== Serum proteome of mice with malaria-associated ARDS at day 7 versus uninfected controls, direct digestion ==

Male DBA/2 mice infected with Plasmodium berghei ANKA that showed ARDS at necropsy on day 7 after infection were compared with uninfected mice. ARDS was recognised by pleural effusion and red, congested lungs and was confirmed by histology. Whole serum was digested without depletion of abundant proteins.

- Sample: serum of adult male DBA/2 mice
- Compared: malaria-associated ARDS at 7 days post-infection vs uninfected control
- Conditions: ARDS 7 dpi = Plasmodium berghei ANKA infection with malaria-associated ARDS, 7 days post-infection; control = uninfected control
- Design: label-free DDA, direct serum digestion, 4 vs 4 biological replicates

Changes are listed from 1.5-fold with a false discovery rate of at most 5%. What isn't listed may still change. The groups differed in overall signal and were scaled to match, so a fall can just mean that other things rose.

Of 202 proteins tested, 70 were higher and 64 lower in “ARDS 7 dpi” than in “control”.

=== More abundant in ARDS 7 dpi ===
Gene or accession	Accession	Description	Fold change	Same direction in	q
Saa1	P05366	Serum amyloid A-1 protein	680-fold	4/4	4e-07
Saa2	P05367	Serum amyloid A-2 protein	660-fold	4/4	4e-09
Orm2	P07361	Alpha-1-acid glycoprotein 2	170-fold	4/4	8e-07
Acta1	P68134	Actin, alpha skeletal muscle	60-fold	4/4	4e-05
Saa3	P04918	Serum amyloid A-3 protein	45-fold	4/4	6e-06
Lcn2	P11672	Neutrophil gelatinase-associated lipocalin	28-fold	4/4	5e-05
Hspa8	P63017	Heat shock cognate 71 kDa protein	18-fold	4/4	0.0001
Ldha	P06151	L-lactate dehydrogenase A chain	17-fold	4/4	6e-05
Actb	P60710	Actin, cytoplasmic 1	12-fold	4/4	2e-06
P01660	P01660	Ig kappa chain V-III region PC 3741/TEPC 111	12-fold	4/4	2e-06
H2-Q8	P14430	H-2 class I histocompatibility antigen, Q8 alpha chain	11-fold	4/4	8e-07
Ckm	P07310	Creatine kinase M-type	11-fold	4/4	0.003
Mdh1	P14152	Malate dehydrogenase, cytoplasmic	11-fold	4/4	0.0008
H2-K1	P01902	H-2 class I histocompatibility antigen, K-D alpha chain	9.9-fold	4/4	1e-05
Nme2	Q01768	Nucleoside diphosphate kinase B	9.1-fold	4/4	0.0001
Ywhaz	P63101	14-3-3 protein zeta/delta	8.8-fold	4/4	8e-05
Ighg2a	P01865	Immunoglobulin heavy constant gamma 2A	8.6-fold	4/4	0.0002
Cycs	P62897	Cytochrome c, somatic	8.2-fold	4/4	0.0005
Aldoa	P05064	Fructose-bisphosphate aldolase A	7.6-fold	4/4	0.003
P01665	P01665	Ig kappa chain V-III region PC 7043	7.4-fold	4/4	1e-05
Tkt	P40142	Transketolase	7.1-fold	4/4	0.0006
Ca2	P00920	Carbonic anhydrase 2	7.1-fold	4/4	0.001
Coro1a	O89053	Coronin-1A	6.7-fold	4/4	0.0007
Lbp	Q61805	Lipopolysaccharide-binding protein	6.6-fold	4/4	9e-06
Prg4	Q9JM99	Proteoglycan 4	6.6-fold	4/4	8e-05
Ighg2b	P01867	Immunoglobulin heavy constant gamma 2B	5.9-fold	4/4	0.0002
Grn	P28798	Progranulin	5.2-fold	4/4	2e-06
Serpina3n	Q91WP6	Serine protease inhibitor A3N	5-fold	4/4	2e-06
P01670	P01670	Ig kappa chain V-III region PC 6684	4.9-fold	4/4	0.0001
Apcs	P12246	Serum amyloid P-component	4.7-fold	4/4	2e-06
Pla2g7	Q60963	Platelet-activating factor acetylhydrolase	4.4-fold	4/4	2e-06
Itih3	Q61704	Inter-alpha-trypsin inhibitor heavy chain H3	4.4-fold	4/4	2e-06
Orm1	Q60590	Alpha-1-acid glycoprotein 1	4.4-fold	4/4	2e-06
Pkm	P52480	Pyruvate kinase PKM	4.3-fold	4/4	7e-05
P01663	P01663	Ig kappa chain V-III region PC 4050	4.1-fold	4/4	0.0003
P01878	P01878	Ig alpha chain C region	3.8-fold	4/4	2e-05
P01750	P01750	Ig heavy chain V region 102	3.7-fold	4/4	0.002
Prdx2	Q61171	Peroxiredoxin-2	3.4-fold	4/4	0.03
Ighv3-6	P18531	Ig heavy chain V region 3-6	3.3-fold	4/4	0.002
Mb	P04247	Myoglobin	3.2-fold	4/4	0.005
Cp	Q61147	Ceruloplasmin	3.1-fold	4/4	4e-07
P03987	P03987	Ig gamma-3 chain C region	3.1-fold	4/4	0.006
Hpx	Q91X72	Hemopexin	3-fold	4/4	7e-07
Blvrb	Q923D2	Flavin reductase (NADPH)	2.9-fold	4/4	0.005
P06330	P06330	Ig heavy chain V region AC38 205.12	2.7-fold	4/4	0.004
Ctsz	Q9WUU7	Cathepsin Z	2.6-fold	4/4	0.0005
Lcat	P16301	Phosphatidylcholine-sterol acyltransferase	2.6-fold	4/4	6e-06
Serpina3m	Q03734	Serine protease inhibitor A3M	2.4-fold	4/4	0.0005
Serping1	P97290	Plasma protease C1 inhibitor	2.2-fold	4/4	3e-06
Crp	P14847	C-reactive protein	2.2-fold	4/4	0.0002
Ambp	Q07456	Protein AMBP	2.1-fold	4/4	2e-06
Igkc	P01837	Immunoglobulin kappa constant	2-fold	4/4	0.0004
Sparcl1	P70663	SPARC-like protein 1	2-fold	4/4	0.01
P10404	P10404	MLV-related proviral Env polyprotein	2-fold	4/4	0.008
Itih4	A6X935	Inter alpha-trypsin inhibitor, heavy chain 4	1.8-fold	4/4	5e-05
P01638	P01638	Ig kappa chain V-V region L6	1.7-fold	4/4	0.02
P01723	P01723	Ig lambda-1 chain V region	1.7-fold	4/4	0.03
Cpb2	Q9JHH6	Carboxypeptidase B2	1.7-fold	4/4	0.009
Csf1r	P09581	Macrophage colony-stimulating factor 1 receptor	1.7-fold	4/4	0.007
Serpina1d	Q00897	Alpha-1-antitrypsin 1-4	1.6-fold	4/4	0.002
C2	P21180	Complement C2	1.6-fold	4/4	0.001
Saa4	P31532	Serum amyloid A-4 protein	1.6-fold	4/4	0.003
Cfb	P04186	Complement factor B	1.6-fold	4/4	0.0004
Clu	Q06890	Clusterin	1.6-fold	4/4	2e-05
Apod	P51910	Apolipoprotein D	1.5-fold	4/4	0.003
Cfh	P06909	Complement factor H	1.5-fold	4/4	0.0005

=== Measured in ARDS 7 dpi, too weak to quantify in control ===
Gene name	Accession	Description	Replicates detected
Lcp1	Q61233	Plastin-2	4/4
Apoa5	Q8C7G5	Apolipoprotein A-V	4/4
H2-D1	P14426	H-2 class I histocompatibility antigen, D-K alpha chain	4/4
H4c1	P62806	Histone H4	4/4

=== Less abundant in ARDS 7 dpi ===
Symbol	Protein id	Protein name	Fold change	Same direction in	q
Mup17	B5X0G2	Major urinary protein 17	24-fold	4/4	5e-07
Igfals	P70389	Insulin-like growth factor-binding protein complex acid labile subunit	15-fold	4/4	3e-06
Proz	Q9CQW3	Vitamin K-dependent protein Z	13-fold	4/4	0.0001
Apoc2	Q05020	Apolipoprotein C-II	11-fold	4/4	1e-05
Mup2	P11589	Major urinary protein 2	10-fold	4/4	1e-06
Pf4	Q9Z126	Platelet factor 4	9.4-fold	4/4	0.04
Hp	Q61646	Haptoglobin	8.9-fold	4/4	2e-05
Lifr	P42703	Leukemia inhibitory factor receptor	7-fold	4/4	1e-06
Serpina1c	Q00896	Alpha-1-antitrypsin 1-3	7-fold	4/4	4e-05
C1qa	P98086	Complement C1q subcomponent subunit A	5-fold	4/4	2e-05
Gp1ba	O35930	Platelet glycoprotein Ib alpha chain	4.5-fold	4/4	0.0003
Fcn1	O70165	Ficolin-1	4.4-fold	4/4	0.002
Il1rap	Q61730	Interleukin-1 receptor accessory protein	4.2-fold	4/4	2e-05
Fbln1	Q08879	Fibulin-1	4.2-fold	4/4	0.0004
C1qb	P14106	Complement C1q subcomponent subunit B	4-fold	4/4	6e-05
F13b	Q07968	Coagulation factor XIII B chain	3.7-fold	4/4	3e-06
Apoc3	P33622	Apolipoprotein C-III	3.7-fold	4/4	3e-06
Ces1c	P23953	Carboxylesterase 1C	3.5-fold	4/4	4e-07
Apoc4	Q61268	Apolipoprotein C-IV	3.4-fold	4/4	9e-05
Apoa2	P09813	Apolipoprotein A-II	3.2-fold	4/4	2e-06
Klkb1	P26262	Plasma kallikrein	3.1-fold	4/4	3e-06
Cpn2	Q9DBB9	Carboxypeptidase N subunit 2	3.1-fold	4/4	2e-06
Rbp4	Q00724	Retinol-binding protein 4	3.1-fold	4/4	0.0002
Pon1	P52430	Serum paraoxonase/arylesterase 1	3-fold	4/4	4e-06
Mbl2	P41317	Mannose-binding protein C	2.9-fold	4/4	7e-05
Serpina6	Q06770	Corticosteroid-binding globulin	2.8-fold	4/4	2e-06
Ttr	P07309	Transthyretin	2.8-fold	4/4	2e-06
F10	O88947	Coagulation factor X	2.8-fold	4/4	4e-06
Afm	O89020	Afamin	2.7-fold	4/4	2e-06
C8b	Q8BH35	Complement component C8 beta chain	2.7-fold	4/4	1e-05
Cpn1	Q9JJN5	Carboxypeptidase N catalytic chain	2.7-fold	4/4	2e-05
Mug1	P28665	Murinoglobulin-1	2.7-fold	4/4	1e-06
C8g	Q8VCG4	Complement component C8 gamma chain	2.5-fold	4/4	1e-05
H2-Q10	P01898	H-2 class I histocompatibility antigen, Q10 alpha chain	2.5-fold	4/4	0.0003
C1qc	Q02105	Complement C1q subcomponent subunit C	2.3-fold	4/4	0.002
Thbs4	Q9Z1T2	Thrombospondin-4	2.3-fold	4/4	0.005
Mbl1	P39039	Mannose-binding protein A	2.2-fold	4/4	0.0002
Fabp3	P11404	Fatty acid-binding protein, heart	2.1-fold	4/4	0.004
Gsn	P13020	Gelsolin	2.1-fold	4/4	2e-05
F5	O88783	Coagulation factor V	2.1-fold	4/4	0.05
Pglyrp2	Q8VCS0	N-acetylmuramoyl-L-alanine amidase	2-fold	4/4	0.0001
C8a	Q8K182	Complement component C8 alpha chain	2-fold	4/4	4e-05
Apoc1	P34928	Apolipoprotein C-I	2-fold	4/4	0.002
Cfp	P11680	Properdin	2-fold	4/4	0.0001
Habp2	Q8K0D2	Factor VII-activating protease	2-fold	4/4	0.003
P01807	P01807	Ig heavy chain V region X44	2-fold	4/4	0.0003
Serpina3k	P07759	Serine protease inhibitor A3K	1.9-fold	4/4	0.0001
Egfr	Q01279	Epidermal growth factor receptor	1.9-fold	4/4	0.0001
Serpina1a	P07758	Alpha-1-antitrypsin 1-1	1.8-fold	4/4	0.0002
Lum	P51885	Lumican	1.8-fold	4/4	0.0005
F2	P19221	Prothrombin	1.8-fold	4/4	0.0002
Spp2	Q8K1I3	Secreted phosphoprotein 24	1.7-fold	4/4	0.002
Ldhb	P16125	L-lactate dehydrogenase B chain	1.7-fold	4/4	0.002
B2m	P01887	Beta-2-microglobulin	1.7-fold	4/4	0.002
Apom	Q9Z1R3	Apolipoprotein M	1.7-fold	4/4	0.009
Gpld1	O70362	Phosphatidylinositol-glycan-specific phospholipase D	1.7-fold	4/4	0.0003
Apoa1	Q00623	Apolipoprotein A-I	1.6-fold	4/4	6e-05
Plg	P20918	Plasminogen	1.6-fold	4/4	6e-06
Serpinc1	P32261	Antithrombin-III	1.6-fold	4/4	0.003
Vtn	P29788	Vitronectin	1.6-fold	4/4	0.02
Itih1	Q61702	Inter-alpha-trypsin inhibitor heavy chain H1	1.6-fold	4/4	0.0005
Cfd	P03953	Complement factor D	1.6-fold	4/4	0.001
C9	P06683	Complement component C9	1.5-fold	4/4	0.002
Serpina1b	P22599	Alpha-1-antitrypsin 1-2	1.5-fold	4/4	0.0006

The largest rises include acute-phase proteins: serum amyloid A1 to A3, alpha-1-acid glycoprotein 2 and lipocalin 2, with LPS-binding protein and Serpina3n also raised. Liver-made carrier and lipid proteins fall, including transthyretin, retinol-binding protein 4, apolipoproteins A-II and C-II and the major urinary proteins, which is a typical negative acute-phase pattern. Haptoglobin falls as expected during hemolysis, and cytoplasmic proteins such as lactate dehydrogenase A, aldolase A, carbonic anhydrase 2 and muscle creatine kinase probably leak from lysed red cells and injured tissue.